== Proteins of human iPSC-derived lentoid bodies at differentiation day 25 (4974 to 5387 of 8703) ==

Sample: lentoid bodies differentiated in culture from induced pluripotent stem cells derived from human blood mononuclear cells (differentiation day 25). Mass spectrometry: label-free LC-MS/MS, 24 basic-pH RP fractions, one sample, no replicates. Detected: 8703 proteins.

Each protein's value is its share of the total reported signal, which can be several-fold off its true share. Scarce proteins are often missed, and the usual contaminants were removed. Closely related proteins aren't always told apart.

Gene name,Share (ppm)
ATG9A,11
UBE2H,11
KGD4,11
TAF5,11
METTL14,11
APPBP2,11
INPP4A,11
NFATC4,11
COQ9,11
BSDC1,11
TOR2A,11
IFI35,11
PPP1R13L,11
RIOX2,11
MMP15,11
CST3,11
PIP4P1,11
FBXL15,11
MKLN1,11
F8A1,11
RGL1,11
SNIP1,11
CHTF18,11
MRPL28,11
TRAPPC5,11
XPNPEP3,11
HACE1,11
WDR81,11
WWC2,11
B4GALT1,11
SULF2,11
AKT2,11
GTPBP6,11
PMS2,11
ZNF644,11
ABCB7,11
PLP2,11
SH3BP4,11
SMAD2,11
CCNY,11
RNF146,11
MTCL2,11
GPAT4,11
RBM33,11
ABCD1,11
GFRA3,11
ALG1,11
YPEL5,11
IGSF3,11
POLG,11
SLC41A3,11
PLEKHF2,11
DERL1,11
VPS13D,11
MVB12A,11
DECR2,11
FRMD4A,11
ESF1,11
SLC30A6,11
TAF1,11
ALG12,11
TIMM21,11
KCMF1,11
TTI1,11
PSMG4,11
CC2D1B,11
ASRGL1,11
FRG1,11
SP1,11
IFT81,11
MRPL47,11
BBS9,11
HYPK,11
CDR2L,11
KDM4B,11
DAPK1,11
PLXNA3,11
ANKRD28,11
TRAF5,11
RABAC1,11
POMK,11
BEGAIN,11
SIRT2,11
MTA3,11
PCF11,11
TSC22D2,11
DHRS7B,11
TRAF1,11
SLC7A6,11
DMXL1,11
CD200,11
ARNT,11
UBAC1,11
KCT2,11
EAPP,11
THAP12,11
ANKRD44,11
DIMT1,11
NRDE2,11
DPY19L3,11
CDH1,11
TMEM9B,11
SLITRK6,11
KTI12,11
POT1,11
KLHL4,11
SPG21,11
PRKAR2B,11
SUPT4H1,11
SETD1A,11
GPD1L,11
NACC1,11
AAR2,11
RPS6KB2,11
KYAT1,11
LRRC17,11
TMEM59,11
FPGS,10
TPMT,10
CCNH,10
TRMT5,10
SSBP3,10
ITGA9,10
BCL7C,10
SRGAP1,10
MTM1,10
ZNF512B,10
KIF26B,10
UTP25,10
CIB1,10
VAT1L,10
TRAPPC6B,10
RCOR2,10
CEP85,10
RAB29,10
BLOC1S2,10
ATF7,10
ZMIZ1/ZMIZ2,10
NCBP3,10
ENDOG,10
C9orf78,10
IFT57,10
HVCN1,10
SLC2A8,10
RSRC2,10
TMUB1,10
POLRMT,10
OBI1,10
UBE2C,10
BCAS3,10
LPCAT2,10
GAN,10
MRPL21,10
HLTF,10
CDYL,10
AMPD3,10
XYLB,10
FAM234A,10
ARL6IP1,10
CBLB,10
USP22,10
KIFC1,10
TRAM2,10
PCNT,10
APBA1,10
SLC39A6,10
RAB24,10
NDUFB3,10
NSMCE4A,10
SLC27A1,10
ENTPD3,10
CLDN6/CLDN4/CLDN9/…,10
LIX1L,10
METTL1,10
NSMCE3,10
MED20,10
NSMCE1,10
ZKSCAN1,10
EEPD1,10
BLOC1S4,10
WDR47,10
EMC10,10
TOE1,10
APBB2,10
DCAF16,10
COA6,10
DGLUCY,10
EXOSC9,10
C1GALT1C1,10
RABL2B/RABL2A,10
WDR55,10
MAPK9,9.9
CDK13,9.9
MRPS11,9.9
PEAR1,9.9
ENC1,9.9
RB1CC1,9.9
USE1,9.9
CHEK2,9.9
CELF1,9.9
HOOK2,9.9
GRAMD1A,9.9
DAXX,9.9
FOXK2,9.9
MRPL16,9.9
GSKIP,9.9
INPP4B,9.9
CTU2,9.9
NDUFA7,9.9
PLCB1,9.8
CALCOCO1,9.8
STX16,9.8
UBE2A,9.8
NCEH1,9.8
SLC33A1,9.8
RAD54L2,9.8
WDR74,9.8
RASAL2,9.8
APC,9.8
CEP135,9.8
UBE2R2,9.7
POLE,9.7
TMED3,9.7
CEP164,9.7
NKTR,9.7
MED8,9.7
TWSG1,9.7
CADPS2,9.7
PPOX,9.7
TRAPPC9,9.7
ALDH1L1,9.7
KDM4A,9.7
XRCC4,9.7
KRI1,9.7
TXNIP,9.7
FAM8A1,9.6
ANGPTL4,9.6
NDUFS7,9.6
MRPL49,9.6
SDC3,9.6
POLD3,9.6
CASC3,9.6
TRMT2A,9.6
PROCR,9.6
MARK3,9.6
SLC5A6,9.6
PPP1R11,9.6
TSPO,9.6
POLI,9.6
REEP3,9.6
C3orf38,9.6
CYTH2/CYTH3,9.6
BCL9,9.6
PLD2,9.6
TNXB,9.5
UNC5C,9.5
HRC,9.5
RPS6KA4,9.5
BCL9L,9.5
S100A8,9.5
DMAP1,9.5
JUND,9.5
UBIAD1,9.5
TASOR2,9.5
CALCRL,9.5
ZNF830,9.5
MRPL20,9.5
GTF2H1,9.5
RSBN1,9.5
PRXL2B,9.5
DCTN5,9.5
UBN2,9.5
GSE1,9.5
MTG1,9.4
NR2C1,9.4
DLGAP5,9.4
GDAP1,9.4
PIBF1,9.4
SNX19,9.4
FARS2,9.4
ATP13A2,9.4
SLC25A10,9.4
CEP192,9.4
DCUN1D3,9.4
SUMF1,9.4
UBE2J1,9.4
C5orf24,9.4
IFT74,9.4
ARL6,9.4
RIGI,9.4
FAM107B,9.4
SESN3,9.3
C8orf82,9.3
EHBP1,9.3
HDAC3,9.3
RAP2A,9.3
CAPN6,9.3
PHKA2,9.3
BIRC2,9.3
DHPS,9.3
KBTBD2,9.3
SELENOT,9.3
ARL10,9.3
MRPL23,9.3
MASP1,9.3
AJUBA,9.2
PRORP,9.2
GNL3L,9.2
ITSN2,9.2
ATG12,9.2
EXOC3L2,9.2
PLXDC2,9.2
SLC30A1,9.2
BBS1,9.2
MOCS2,9.2
RXRA,9.2
KIF3A,9.2
DCAF5,9.2
SIGMAR1,9.2
CNOT4,9.2
PPIF,9.2
ECSIT,9.2
CD34,9.2
CNOT7,9.2
POLR1F,9.2
AMOTL2,9.2
HSP90AB4P,9.2
TMEM97,9.2
DGKZ,9.1
DHTKD1,9.1
TPX2,9.1
DOCK5,9.1
GLI3,9.1
JAM3,9.1
GDF6,9.1
PHF21A,9.1
UBE2Q1,9.1
SPAST,9.1
POLR3D,9.1
LRP6,9.1
NDC80,9.1
RAPGEF1,9.1
DYM,9.1
RC3H1,9.1
PCDH7,9.1
TRABD,9.1
ORC3,9.1
BEND3,9.1
C11orf98,9.1
FBXO38,9
ATR,9
HS3ST3B1/HS3ST3A1,9
SNX30,9
CLEC14A,9
MRPL32,9
HAS2,9
RABGGTB,9
OAS3,9
ACBD5,9
AMFR,9
ATPAF1,9
SHARPIN,9
PNKD,9
NLRP2,9
TRIM5,9
KANK1,9
CARD19,9
DNAJB5,9
ABI3,9
LIPG,9
KIF2C,9
ERCC6L,8.9
TDP1,8.9
Mgu,8.9
USP16,8.9
NPR1,8.9
WASF1,8.9
EHHADH,8.9
ATP11A,8.9
RACGAP1,8.9
CAPN7,8.9
SLC49A4,8.9
KCNAB2,8.9
DIPK1A,8.9
TMX4,8.9
C1GALT1,8.9
PID1,8.9
BMI1,8.8
KIF1C,8.8
FILIP1,8.8
NEDD1,8.8
MAP3K1,8.8
GUF1,8.8
RNF113A,8.8
EED,8.8
OTUD7B,8.8
LBH,8.8
STK17B,8.8
MRPL27,8.8
ZNF148,8.8
ITGA3,8.8
BRAF,8.8
ADSS1,8.8
SPRY4,8.8
TPRG1L,8.8
TACC3,8.8
DPH1,8.8
NSMAF,8.7
COX19,8.7
GATB,8.7
UBASH3B,8.7
PARD6G,8.7
SLC5A3,8.7
SEMA4C,8.7